Putative 40S ribosomal protein S10 (C4B63_13g242) in Trypanosoma cruzi

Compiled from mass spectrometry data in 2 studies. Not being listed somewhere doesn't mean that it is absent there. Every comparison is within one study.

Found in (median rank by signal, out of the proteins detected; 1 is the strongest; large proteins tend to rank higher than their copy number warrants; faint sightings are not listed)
- cultured cells | no. 230 of 3200 (1 study)
- cultured cells (Trypanosoma cruzi with Rattus norvegicus) | no. 660 of 3100 (1 study)

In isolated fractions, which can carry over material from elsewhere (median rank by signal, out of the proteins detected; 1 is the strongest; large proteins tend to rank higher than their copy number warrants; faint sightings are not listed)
- cultured cells, soluble fraction | no. 320 of 2000 (1 study)

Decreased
- Trypanosoma cruzi Sylvio X10 metacyclic trypomastigotes purified from culture vs Trypanosoma cruzi Sylvio X10 epimastigotes from axenic culture | metacyclic trypomastigotes vs epimastigotes | 2.3x (n=4)
- Trypanosoma cruzi Sylvio X10 amastigotes purified from infected H9-C2 cardiomyocyte cultures vs Trypanosoma cruzi Sylvio X10 epimastigotes from axenic culture | amastigotes vs epimastigotes | 2.2x (n=4)